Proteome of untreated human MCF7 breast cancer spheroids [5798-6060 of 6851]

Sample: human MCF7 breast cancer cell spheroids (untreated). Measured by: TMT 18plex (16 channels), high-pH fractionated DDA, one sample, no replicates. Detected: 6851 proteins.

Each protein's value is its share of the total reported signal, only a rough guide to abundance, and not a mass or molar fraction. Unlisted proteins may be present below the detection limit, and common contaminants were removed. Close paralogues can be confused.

5798. NEDD1 (Protein NEDD1): 4.5 ppm
5799. ARSB (Arylsulfatase B): 4.5 ppm
5800. HFE (Hereditary hemochromatosis protein): 4.5 ppm
5801. PLEKHA3 (Pleckstrin homology domain-containing family A member 3): 4.5 ppm
5802. RLF (Zinc finger protein Rlf): 4.5 ppm
5803. NFXL1 (NF-X1-type zinc finger protein NFXL1): 4.5 ppm
5804. THBS3 (Thrombospondin-3): 4.5 ppm
5805. NDUFB1 (NADH dehydrogenase [ubiquinone] 1 beta subcomplex subunit 1): 4.5 ppm
5806. ALKBH4 (Alpha-ketoglutarate-dependent dioxygenase alkB homolog 4): 4.5 ppm
5807. KDM8 (Bifunctional peptidase and arginyl-hydroxylase JMJD5): 4.4 ppm
5808. TSEN2 (tRNA-splicing endonuclease subunit Sen2): 4.4 ppm
5809. B4GAT1 (Beta-1,4-glucuronyltransferase 1): 4.4 ppm
5810. ZBTB38 (Zinc finger and BTB domain-containing protein 38): 4.4 ppm
5811. CCDC71L (Coiled-coil domain-containing protein 71L): 4.4 ppm
5812. TBC1D8 (TBC1 domain family member 8): 4.4 ppm
5813. SPIRE1 (Protein spire homolog 1): 4.4 ppm
5814. IMP3 (U3 small nucleolar ribonucleoprotein protein IMP3): 4.4 ppm
5815. CHSY1 (Chondroitin sulfate synthase 1): 4.4 ppm
5816. WDR45B (WD repeat domain phosphoinositide-interacting protein 3): 4.4 ppm
5817. SSX2IP (Afadin- and alpha-actinin-binding protein): 4.4 ppm
5818. THAP12 (52 kDa repressor of the inhibitor of the protein kinase): 4.4 ppm
5819. NEDD9 (Enhancer of filamentation 1): 4.4 ppm
5820. ECHDC1 (Ethylmalonyl-CoA decarboxylase): 4.4 ppm
5821. CACTIN (Splicing factor Cactin): 4.4 ppm
5822. ZBTB7A (Zinc finger and BTB domain-containing protein 7A): 4.4 ppm
5823. MAST2 (Microtubule-associated serine/threonine-protein kinase 2): 4.4 ppm
5824. GAS2L1 (GAS2-like protein 1): 4.4 ppm
5825. IFT46 (Intraflagellar transport protein 46 homolog): 4.4 ppm
5826. PITPNM1 (Membrane-associated phosphatidylinositol transfer protein 1): 4.4 ppm
5827. SNUPN (Snurportin-1): 4.4 ppm
5828. GALNT10 (Polypeptide N-acetylgalactosaminyltransferase 10): 4.4 ppm
5829. CLK2 (Dual specificity protein kinase CLK2): 4.4 ppm
5830. TPCN1 (Two pore channel protein 1): 4.4 ppm
5831. RASAL2 (Ras GTPase-activating protein nGAP): 4.4 ppm
5832. SERPINB8 (Serpin B8): 4.3 ppm
5833. MYO9A (Unconventional myosin-IXa): 4.3 ppm
5834. KLHL11 (Kelch-like protein 11): 4.3 ppm
5835. CTDNEP1 (CTD nuclear envelope phosphatase 1): 4.3 ppm
5836. INO80C (INO80 complex subunit C): 4.3 ppm
5837. EEPD1 (Endonuclease/exonuclease/phosphatase family domain-containing protein 1): 4.3 ppm
5838. MED24 (Mediator of RNA polymerase II transcription subunit 24): 4.3 ppm
5839. IFT122 (Intraflagellar transport protein 122 homolog): 4.3 ppm
5840. MGA (MAX gene-associated protein): 4.3 ppm
5841. ENTPD6 (Ectonucleoside triphosphate diphosphohydrolase 6): 4.3 ppm
5842. PHAF1 (Phagosome assembly factor 1): 4.3 ppm
5843. RAPGEFL1 (Rap guanine nucleotide exchange factor-like 1): 4.3 ppm
5844. TSPAN14 (Tetraspanin-14): 4.3 ppm
5845. OXNAD1 (Oxidoreductase NAD-binding domain-containing protein 1): 4.3 ppm
5846. JRK (Jerky protein homolog): 4.3 ppm
5847. RXRB (Retinoic acid receptor RXR-beta): 4.3 ppm
5848. TXNDC11 (Thioredoxin domain-containing protein 11): 4.3 ppm
5849. RAD18 (E3 ubiquitin-protein ligase RAD18): 4.3 ppm
5850. ZFTRAF1 (Zinc finger TRAF-type-containing protein 1): 4.3 ppm
5851. MAP4K3 (Mitogen-activated protein kinase kinase kinase kinase 3): 4.2 ppm
5852. KBTBD7 (Kelch repeat and BTB domain-containing protein 7): 4.2 ppm
5853. FN3K (Fructosamine-3-kinase): 4.2 ppm
5854. CTC1 (CST complex subunit CTC1): 4.2 ppm
5855. QTRT1 (Queuine tRNA-ribosyltransferase catalytic subunit 1): 4.2 ppm
5856. EOGT (EGF domain-specific O-linked N-acetylglucosamine transferase): 4.2 ppm
5857. IGSF8 (Immunoglobulin superfamily member 8): 4.2 ppm
5858. COMMD8 (COMM domain-containing protein 8): 4.2 ppm
5859. MBD1 (Methyl-CpG-binding domain protein 1): 4.2 ppm
5860. PNPLA2 (Patatin-like phospholipase domain-containing protein 2): 4.2 ppm
5861. DDX60L (Probable ATP-dependent RNA helicase DDX60-like): 4.2 ppm
5862. MTRR (Methionine synthase reductase): 4.2 ppm
5863. ZNF45 (Zinc finger protein 45): 4.2 ppm
5864. DNM3 (Dynamin-3): 4.2 ppm
5865. PIK3R2 (Phosphatidylinositol 3-kinase regulatory subunit beta): 4.1 ppm
5866. RBP1 (Retinol-binding protein 1): 4.1 ppm
5867. RPF1 (Ribosome production factor 1): 4.1 ppm
5868. MRM2 (rRNA methyltransferase 2, mitochondrial): 4.1 ppm
5869. PEX6 (Peroxisomal ATPase PEX6): 4.1 ppm
5870. PAAT (ATPase PAAT): 4.1 ppm
5871. ERBB3 (Receptor tyrosine-protein kinase erbB-3): 4.1 ppm
5872. HDAC4 (Histone deacetylase 4): 4.1 ppm
5873. RLIG1 (RNA ligase 1): 4.1 ppm
5874. PRR36 (Proline-rich protein 36): 4.1 ppm
5875. ANKRD54 (Ankyrin repeat domain-containing protein 54): 4.1 ppm
5876. ABCD1 (ATP-binding cassette sub-family D member 1): 4.1 ppm
5877. DCUN1D3 (DCN1-like protein 3): 4.1 ppm
5878. BARD1 (BRCA1-associated RING domain protein 1): 4.1 ppm
5879. MTFR1 (Mitochondrial fission regulator 1): 4.1 ppm
5880. TNFRSF10A (Tumor necrosis factor receptor superfamily member 10A): 4.1 ppm
5881. SLC25A33 (Solute carrier family 25 member 33): 4.1 ppm
5882. MED13 (Mediator of RNA polymerase II transcription subunit 13): 4.1 ppm
5883. HRAS (GTPase HRas): 4.1 ppm
5884. IBTK (Inhibitor of Bruton tyrosine kinase): 4.1 ppm
5885. PLEKHM1 (Pleckstrin homology domain-containing family M member 1): 4.1 ppm
5886. LIMK1 (LIM domain kinase 1): 4.1 ppm
5887. ZNF14 (Zinc finger protein 14): 4.1 ppm
5888. TXNDC15 (Thioredoxin domain-containing protein 15): 4.1 ppm
5889. ZNF740 (Zinc finger protein 740): 4.1 ppm
5890. FLCN (Folliculin): 4.1 ppm
5891. FGGY (FGGY carbohydrate kinase domain-containing protein): 4.1 ppm
5892. ZBED1 (E3 SUMO-protein ligase ZBED1): 4.1 ppm
5893. DPYSL4 (Dihydropyrimidinase-related protein 4): 4.1 ppm
5894. RAPGEF2 (Rap guanine nucleotide exchange factor 2): 4.1 ppm
5895. MAP2K6 (Dual specificity mitogen-activated protein kinase kinase 6): 4.1 ppm
5896. OGFOD3 (2-oxoglutarate and iron-dependent oxygenase domain-containing protein 3): 4.1 ppm
5897. HDAC7 (Histone deacetylase 7): 4 ppm
5898. RHBDF2 (Inactive rhomboid protein 2): 4 ppm
5899. MRNIP (MRN complex-interacting protein): 4 ppm
5900. PRKCZ (Protein kinase C zeta type): 4 ppm
5901. SRGAP1 (SLIT-ROBO Rho GTPase-activating protein 1): 4 ppm
5902. TRMT11 (tRNA (guanine(10)-N(2))-methyltransferase TRMT11): 4 ppm
5903. LRRC14 (Leucine-rich repeat-containing protein 14): 4 ppm
5904. CEP43 (Centrosomal protein 43): 4 ppm
5905. MAD2L1BP (MAD2L1-binding protein): 4 ppm
5906. USP3 (Ubiquitin carboxyl-terminal hydrolase 3): 4 ppm
5907. MIGA1 (Mitoguardin 1): 4 ppm
5908. SMAD5 (Mothers against decapentaplegic homolog 5): 4 ppm
5909. ARFRP1 (ADP-ribosylation factor-related protein 1): 4 ppm
5910. SRF (Serum response factor): 4 ppm
5911. ZDHHC13 (Palmitoyltransferase ZDHHC13): 4 ppm
5912. CBLB (E3 ubiquitin-protein ligase CBL-B): 4 ppm
5913. UPP1 (Uridine phosphorylase 1): 4 ppm
5914. PAN3 (PAN2-PAN3 deadenylation complex subunit PAN3): 4 ppm
5915. NFIB (Nuclear factor 1 B-type): 4 ppm
5916. YEATS4 (YEATS domain-containing protein 4): 3.9 ppm
5917. GATM (Glycine amidinotransferase, mitochondrial): 3.9 ppm
5918. GTPBP10 (GTP-binding protein 10): 3.9 ppm
5919. PRDM2 (PR domain zinc finger protein 2): 3.9 ppm
5920. LYST (Lysosomal-trafficking regulator): 3.9 ppm
5921. UTP11 (Probable U3 small nucleolar RNA-associated protein 11): 3.9 ppm
5922. CLSPN (Claspin): 3.9 ppm
5923. ENSEMBL:ENSBTAP00000038329 ((Bos taurus) 9 kDa protein): 3.9 ppm
5924. SAC3D1 (SAC3 domain-containing protein 1): 3.9 ppm
5925. AP5B1 (AP-5 complex subunit beta-1): 3.9 ppm
5926. PRDM15 (PR domain zinc finger protein 15): 3.9 ppm
5927. WIPF1 (WAS/WASL-interacting protein family member 1): 3.9 ppm
5928. NPAT (Protein NPAT): 3.9 ppm
5929. GCAT (2-amino-3-ketobutyrate coenzyme A ligase, mitochondrial): 3.9 ppm
5930. LONP2 (Lon protease homolog 2, peroxisomal): 3.9 ppm
5931. MAP4K2 (Mitogen-activated protein kinase kinase kinase kinase 2): 3.9 ppm
5932. CCDC127 (Coiled-coil domain-containing protein 127): 3.8 ppm
5933. RAB15 (Ras-related protein Rab-15): 3.8 ppm
5934. ZNG1C (Zinc-regulated GTPase metalloprotein activator 1C): 3.8 ppm
5935. GON4L (GON-4-like protein): 3.8 ppm
5936. STOML1 (Stomatin-like protein 1): 3.8 ppm
5937. RANBP10 (Ran-binding protein 10): 3.8 ppm
5938. CDC20 (Cell division cycle protein 20 homolog): 3.8 ppm
5939. WEE1 (Wee1-like protein kinase): 3.8 ppm
5940. CENPV (Centromere protein V): 3.8 ppm
5941. TBC1D25 (TBC1 domain family member 25): 3.8 ppm
5942. AMMECR1 (Nuclear protein AMMECR1): 3.8 ppm
5943. AMOTL2 (Angiomotin-like protein 2): 3.8 ppm
5944. PPIP5K1 (Inositol hexakisphosphate and diphosphoinositol-pentakisphosphate kinase 1): 3.8 ppm
5945. DPP8 (Dipeptidyl peptidase 8): 3.8 ppm
5946. AJUBA (LIM domain-containing protein ajuba): 3.8 ppm
5947. FARP2 (FERM, ARHGEF and pleckstrin domain-containing protein 2): 3.8 ppm
5948. COL4A1 (Collagen alpha-1(IV) chain): 3.8 ppm
5949. ZNF451 (E3 SUMO-protein ligase ZNF451): 3.8 ppm
5950. ZBTB4 (Zinc finger and BTB domain-containing protein 4): 3.7 ppm
5951. PCDHGC3 (Protocadherin gamma-C3): 3.7 ppm
5952. FBXL6 (F-box/LRR-repeat protein 6): 3.7 ppm
5953. MIEN1 (Migration and invasion enhancer 1): 3.7 ppm
5954. SLC9A1 (Sodium/hydrogen exchanger 1): 3.7 ppm
5955. Q1RMK2 ((Bos taurus) IGHM protein): 3.7 ppm
5956. CA8 (Carbonic anhydrase-related protein): 3.7 ppm
5957. C19orf12 (Protein C19orf12): 3.7 ppm
5958. RAB11FIP4 (Rab11 family-interacting protein 4): 3.7 ppm
5959. HMGXB4 (HMG domain-containing protein 4): 3.7 ppm
5960. PKP1 (Plakophilin-1): 3.7 ppm
5961. PCDHAC2 (Protocadherin alpha-C2): 3.7 ppm
5962. ATF7IP (Activating transcription factor 7-interacting protein 1): 3.7 ppm
5963. ASPM (Abnormal spindle-like microcephaly-associated protein): 3.7 ppm
5964. COL2A1 (Collagen alpha-1(II) chain): 3.7 ppm
5965. PHF12 (PHD finger protein 12): 3.7 ppm
5966. MED6 (Mediator of RNA polymerase II transcription subunit 6): 3.7 ppm
5967. SPNS1 (Protein spinster homolog 1): 3.7 ppm
5968. ZMYM1 (Zinc finger MYM-type protein 1): 3.7 ppm
5969. ESS2 (Splicing factor ESS-2 homolog): 3.7 ppm
5970. SYNPO2 (Synaptopodin-2): 3.7 ppm
5971. KIAA0930 (Uncharacterized protein KIAA0930): 3.7 ppm
5972. FBXL15 (F-box/LRR-repeat protein 15): 3.7 ppm
5973. SOX13 (Transcription factor SOX-13): 3.7 ppm
5974. ORMDL1 (ORM1-like protein 1): 3.7 ppm
5975. CYTH2 (Cytohesin-2): 3.7 ppm
5976. CASP2 (Caspase-2): 3.7 ppm
5977. MFSD14A (Hippocampus abundant transcript 1 protein): 3.7 ppm
5978. ORAI1 (Calcium release-activated calcium channel protein 1): 3.6 ppm
5979. TAF5 (Transcription initiation factor TFIID subunit 5): 3.6 ppm
5980. PHACTR1 (Phosphatase and actin regulator 1): 3.6 ppm
5981. TMEM131 (Transmembrane protein 131): 3.6 ppm
5982. IL18 (Interleukin-18): 3.6 ppm
5983. LIMD2 (LIM domain-containing protein 2): 3.6 ppm
5984. ERCC5 (DNA excision repair protein ERCC-5): 3.6 ppm
5985. DHX35 (Probable ATP-dependent RNA helicase DHX35): 3.6 ppm
5986. ASRGL1 (Isoaspartyl peptidase/L-asparaginase): 3.6 ppm
5987. INPP5A (Inositol polyphosphate-5-phosphatase A): 3.6 ppm
5988. SERPINB5 (Serpin B5): 3.6 ppm
5989. AASS (Alpha-aminoadipic semialdehyde synthase, mitochondrial): 3.6 ppm
5990. ENTPD2 (Ectonucleoside triphosphate diphosphohydrolase 2): 3.6 ppm
5991. CIAO2B (Cytosolic iron-sulfur assembly component 2B): 3.6 ppm
5992. TFCP2 (Alpha-globin transcription factor CP2): 3.6 ppm
5993. FIG4 (Polyphosphoinositide phosphatase): 3.6 ppm
5994. ABHD17B (Alpha/beta hydrolase domain-containing protein 17B): 3.6 ppm
5995. PIGG (GPI ethanolamine phosphate transferase 2, catalytic subunit): 3.6 ppm
5996. SIK2 (Serine/threonine-protein kinase SIK2): 3.6 ppm
5997. VGLL4 (Transcription cofactor vestigial-like protein 4): 3.6 ppm
5998. JMJD8 (JmjC domain-containing protein 8): 3.6 ppm
5999. FEZ2 (Fasciculation and elongation protein zeta-2): 3.6 ppm
6000. FBXO7 (F-box only protein 7): 3.6 ppm
6001. MEX3D (RNA-binding protein MEX3D): 3.6 ppm
6002. PDE8A (High affinity cAMP-specific and IBMX-insensitive 3',5'-cyclic phosphodiesterase 8A): 3.6 ppm
6003. TMBIM1 (Protein lifeguard 3): 3.6 ppm
6004. SGMS2 (Phosphatidylcholine:ceramide cholinephosphotransferase 2): 3.6 ppm
6005. VPS13B (Intermembrane lipid transfer protein VPS13B): 3.6 ppm
6006. MCOLN1 (Mucolipin-1): 3.6 ppm
6007. DNAH3 (Dynein axonemal heavy chain 3): 3.6 ppm
6008. PHC2 (Polyhomeotic-like protein 2): 3.6 ppm
6009. NAAA (N-acylethanolamine-hydrolyzing acid amidase): 3.5 ppm
6010. MMAA (Methylmalonic aciduria type A protein, mitochondrial): 3.5 ppm
6011. SLC25A44 (Solute carrier family 25 member 44): 3.5 ppm
6012. ATXN7 (Ataxin-7): 3.5 ppm
6013. RCCD1 (RCC1 domain-containing protein 1): 3.5 ppm
6014. DEPTOR (DEP domain-containing mTOR-interacting protein): 3.5 ppm
6015. NUMBL (Numb-like protein): 3.5 ppm
6016. PROCR (Endothelial protein C receptor): 3.5 ppm
6017. NRBF2 (Nuclear receptor-binding factor 2): 3.5 ppm
6018. NLRX1 (NLR family member X1): 3.5 ppm
6019. SCAF4 (SR-related and CTD-associated factor 4): 3.5 ppm
6020. BLTP1 (Bridge-like lipid transfer protein family member 1): 3.5 ppm
6021. AMFR (E3 ubiquitin-protein ligase AMFR): 3.5 ppm
6022. PTAR1 (Protein prenyltransferase alpha subunit repeat-containing protein 1): 3.5 ppm
6023. PRDM10 (PR domain zinc finger protein 10): 3.5 ppm
6024. USP20 (Ubiquitin carboxyl-terminal hydrolase 20): 3.5 ppm
6025. GMPR (GMP reductase 1): 3.5 ppm
6026. PTCD2 (Pentatricopeptide repeat-containing protein 2, mitochondrial): 3.5 ppm
6027. PTER (N-acetyltaurine hydrolase): 3.5 ppm
6028. FBXO11 (F-box only protein 11): 3.5 ppm
6029. KAT14 (Cysteine-rich protein 2-binding protein): 3.5 ppm
6030. MITD1 (MIT domain-containing protein 1): 3.5 ppm
6031. ADGRG1 (Adhesion G-protein coupled receptor G1): 3.5 ppm
6032. SNX21 (Sorting nexin-21): 3.5 ppm
6033. ATXN1L (Ataxin-1-like): 3.5 ppm
6034. PMS1 (PMS1 protein homolog 1): 3.5 ppm
6035. SDHD (Succinate dehydrogenase [ubiquinone] cytochrome b small subunit, mitochondrial): 3.4 ppm
6036. MRPL14 (Large ribosomal subunit protein uL14m): 3.4 ppm
6037. AFF1 (AF4/FMR2 family member 1): 3.4 ppm
6038. RBMX2 (RNA-binding motif protein, X-linked 2): 3.4 ppm
6039. FOXP1 (Forkhead box protein P1): 3.4 ppm
6040. IFT70B (Intraflagellar transport protein 70B): 3.4 ppm
6041. USP38 (Ubiquitin carboxyl-terminal hydrolase 38): 3.4 ppm
6042. INTS6L (Integrator complex subunit 6-like): 3.4 ppm
6043. UBL7 (Ubiquitin-like protein 7): 3.4 ppm
6044. B9D1 (B9 domain-containing protein 1): 3.4 ppm
6045. WHR1 (Winged helix repair factor 1): 3.4 ppm
6046. WDR24 (GATOR2 complex protein WDR24): 3.4 ppm
6047. SNAP47 (Synaptosomal-associated protein 47): 3.4 ppm
6048. NVL (Nuclear valosin-containing protein-like): 3.4 ppm
6049. RFX1 (MHC class II regulatory factor RFX1): 3.4 ppm
6050. ARL14EP (ARL14 effector protein): 3.4 ppm
6051. TTC28 (Tetratricopeptide repeat protein 28): 3.4 ppm
6052. FRMD6 (FERM domain-containing protein 6): 3.4 ppm
6053. MTF2 (Metal-response element-binding transcription factor 2): 3.3 ppm
6054. NFATC3 (Nuclear factor of activated T-cells, cytoplasmic 3): 3.3 ppm
6055. BTBD9 (BTB/POZ domain-containing protein 9): 3.3 ppm
6056. BAHD1 (Bromo adjacent homology domain-containing 1 protein): 3.3 ppm
6057. DCAKD (Dephospho-CoA kinase domain-containing protein): 3.3 ppm
6058. TARBP1 (tRNA (guanosine(18)-2'-O)-methyltransferase TARBP1): 3.3 ppm
6059. AP5M1 (AP-5 complex subunit mu-1): 3.3 ppm
6060. PIP5K1A (Phosphatidylinositol 4-phosphate 5-kinase type-1 alpha): 3.3 ppm